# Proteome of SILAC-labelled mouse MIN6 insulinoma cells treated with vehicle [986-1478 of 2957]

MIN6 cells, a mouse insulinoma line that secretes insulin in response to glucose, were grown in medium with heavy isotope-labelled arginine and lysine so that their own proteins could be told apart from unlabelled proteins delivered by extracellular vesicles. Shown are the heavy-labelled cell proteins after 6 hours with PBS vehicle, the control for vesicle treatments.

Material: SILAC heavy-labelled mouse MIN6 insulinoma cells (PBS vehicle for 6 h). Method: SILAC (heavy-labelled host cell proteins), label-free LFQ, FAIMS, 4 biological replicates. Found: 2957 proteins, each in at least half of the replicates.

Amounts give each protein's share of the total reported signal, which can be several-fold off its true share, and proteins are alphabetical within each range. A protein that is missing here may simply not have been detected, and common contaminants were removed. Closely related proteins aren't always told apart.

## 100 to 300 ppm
- Abce1
- Abcf1
- Abhd6
- Acin1
- Acsl1
- Adk
- Aga
- Aifm1
- Aimp1
- Aimp2
- Ak2
- Aldh3a2
- Aldh9a1
- Ank2
- Ap3b2
- Apmap
- As3mt
- Atp5pf
- Atxn2l
- Bclaf1
- Bdh1
- Cacybp
- Cbr3
- Ccdc22
- Ccdc47
- Cdc37
- Cdipt
- Cherp
- Clint1
- Comt
- Cops5
- Coro1b
- Coro2b
- Ctsz
- Cul2
- Cycs
- Ddt
- Ddx46
- Decr1
- Dek
- Dhrs1
- Eci1
- Ecpas
- Eef1e1
- Eif3m
- Eif4g2
- Eif6
- Emc1
- Ezr
- Fabp5
- Fads1
- Fubp3
- Gfm1
- Glb1
- Gls
- Gm20425
- Gnpda1
- Golga2
- Golm2
- Grb2
- Grhpr
- Grpel1
- Hars1
- Hcfc1
- Hid1
- Hm13
- Hpcal1
- Hspa12a
- Ipo9
- Lasp1
- Lig1
- Lmnb2
- Lrba
- Map2
- Mat2a
- Mesd
- Mia2
- Mvp
- Nars1
- Ncald
- Ncam1
- Ncapg
- Nceh1
- Nckap1
- Ndrg1
- Ndufa5
- Ndufs4
- Nenf
- Nipsnap2
- Nmt2
- Nqo1
- Nup98
- Ogfod3
- Oxsr1
- Pabpc4
- Pabpn1
- Pacsin1
- Pacsin2
- Pcbp2
- Pccb
- Pgls
- Pgm3
- Pgp
- Pigs
- Pip4k2c
- Pmpca
- Ppp6c
- Prpf4
- Psma2
- Psmb2
- Psmd5
- Ptms
- Rab3a
- Rab8a
- Rac1/Rac2/Rac3
- Rcn2
- Renbp
- RO60
- Rpl30
- Rpl35a
- Rpl37a
- Rps26
- Rps29
- Rps6ka3
- Scpep1
- Scrn1
- Scyl1
- Sec16a
- Sec24d
- Selenof
- Selenom
- Sepsecs
- Sf3b2
- Sltm
- Snrpc
- Snrpg
- Snx4
- Spcs3
- Srsf10
- Strn3
- Stx12
- Sub1
- Suox
- Supt5h
- Supt6h
- Sv2a
- Tbc1d15
- Tcerg1
- Timm44
- Timm9
- Tm9sf2
- Tmem43
- Tram1
- Txndc17
- Uba2
- Ube2v2
- Ubqln2
- Ufc1
- Ufl1
- Umps
- Vamp8
- Vgf
- Vps13c
- Znf207
- Znf326
- Zw10

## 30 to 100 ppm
- Aacs
- Aarsd1
- Abcf2
- Abhd16a
- Acadsb
- Acat2
- Acbd3
- Aco1
- Actr1a
- Acyp1
- Adam10
- Adh5
- Afg2a/Katnal2
- Agk
- Ahsa1
- Akap9
- Akr1c19
- Akr7a2
- Anp32e
- Ap1g1
- Ap1m1
- Ap2s1
- Ap3b1
- Ap3m1
- Ap3s1
- Apex1
- App
- Araf
- Arfgap3
- Arfgef2
- Arglu1
- Arih1
- Arpc1a
- Arpin
- Ascc1
- Ascc3
- Asrgl1
- Atad1
- Atl2
- Atp6v1d
- Atp6v1g1
- Auh
- Bag6
- Blvra
- Bmp1
- Bola1
- Bphl
- Bub3
- Bzw1
- Cab39
- Caprin1
- Capza1
- Ccar1
- Ccar2
- Cdk4
- Cdk5rap3
- Cdkn1b
- Chchd3
- Chordc1
- Clic4
- Cltb
- Cnpy4
- Cops8
- Coro7
- Cpd
- Cpox
- Cpsf6
- Crybb3
- Cryz
- Csnk2a1
- Ctbp1
- Ctnnd1
- Ctsl
- Cul3
- Cyb5a
- Cybc1
- Dap3
- Dazap1
- Dennd4c
- Dhrs7
- Dhx32
- Dnajb9
- Dnajc13
- Dnpep
- Dock11
- Dpp3
- Eif2b2
- Eif2b3
- Eif3j1/Eif3j2
- Eif4a2
- Eif4b
- Eif4h
- Elapor1
- Elapor2
- Elob
- Elp2
- Elp3
- Eno2
- Enpep
- Epm2aip1
- Erap1
- Ergic2
- Ergic3
- Erh
- Exosc7
- Fads2
- Fam20c
- Fdps
- Flot1
- Fmr1
- Fubp1
- Fxr1
- Fxr2
- Gapvd1
- Gcat
- Gcdh
- Ggact
- Gla
- Glo1
- Gmpr2
- Gnai3
- Golga4
- Gphn
- Gpx4
- Gramd2b
- Gstm5
- Gstz1
- Gtpbp1
- Gusb
- Hat1
- Hip1r
- Hmgn5
- Hmox2
- Hnrnpul1
- Hs2st1
- Hspa1a/Hspa1b
- Htatip2
- Ide
- Igf2
- Ints3
- Itgav
- Itgb1
- Jpt2
- Kiaa0513
- Klc1
- Lcmt1
- Letm1
- Lin7c
- Lnpep
- Lrrc47
- M6pr
- Macf1
- Macroh2a2
- Magt1
- Maoa
- Map2k2
- Mapk3
- Mat2b
- Mbnl1
- Mcts1
- Metap2
- Mfge8
- Mmut
- Mpp2
- Mrpl3
- Msh6
- Msi2
- Mta2
- Mtpn
- Mtx2
- Mydgf
- Myg1
- Myo1c
- Naa10
- Nae1
- Naglu
- Nbas
- Ncaph
- Ncbp1
- Ndufa8
- Ndufv3
- Nfs1
- Nisch
- Nsun2
- Nudcd1
- Nudt21
- Nup133
- Nup155
- Nup62
- Nutf2
- Otub1
- Pacc1
- Pafah1b2
- Pbk
- Pcyt1a/Pcyt1b
- Pdcd5
- Pde3b
- Pdhb
- Pdia5
- Pdlim5
- Pgd
- Phf5a
- Phpt1
- Pigt
- Pin1
- Pitpna
- Pitpnb
- Plaa
- Plgrkt
- Pls3
- Pmm2
- Pold1
- Ppa2
- Ppm1b
- Ppm1g
- Ppp1r11
- Ppp1r8
- Ppp2r2a
- Prkag1
- Prkar2b
- Prkca
- Prpsap2
- Psmb3
- Psmb7
- Ptbp3
- Ptpa
- Ptpn11
- Ptprn2
- Pygb
- Rad21
- Raly
- Rbm10
- Rbm8a
- Rcc1
- Rdx
- Rhot1
- Rnpep
- Rnps1
- Rpa2
- Rps15
- Rrp1
- Rtn1
- Safb
- Sarnp
- Scamp2
- Scamp3
- Scfd2
- Scg3
- Scg5
- Sdhd
- Sec24c
- Sec63
- Seh1l
- Septin2
- Septin5
- Sfxn3
- Sh3glb1
- Shmt1
- Slc25a10
- Slc25a22
- Slc33a1
- Slc35e1
- Slc4a7
- Slirp
- Smchd1
- Snrnp40
- Snrnp70
- Snrpa
- Snrpf
- Snu13
- Snx2
- Snx5
- Snx6
- Sparcl1
- Spcs3
- Specc1l
- Sqstm1
- Srpra
- Srsf2
- Stat1
- Strn
- Suclg2
- Swi5
- Synj2bp
- Tbc1d8b
- Tex264
- Tgoln1/Tgoln2
- Thoc2
- Timm50
- Tmsb4x
- Tnpo3
- Tollip
- Tomm40
- Tra2a
- Tra2b
- Trappc8
- Trip11
- Trnt1
- Tubg2/Tubg1
- Tubgcp2
- Twf1
- Ubap2l
- Ube2m
- Ube3a
- Ube3c
- Ubqln1
- Uchl1
- Usp14
- Usp15
- Usp24
- Usp7
- Vamp7
- Vat1
- Vbp1
- Vcl
- Vma12
- Vps26a
- Wdr12
- Wdr18
- Wdr37
- Wfs1
- Wipi1
- Xpnpep1
- Xpo7
- Xrcc6
- Zc3hav1
- Znf185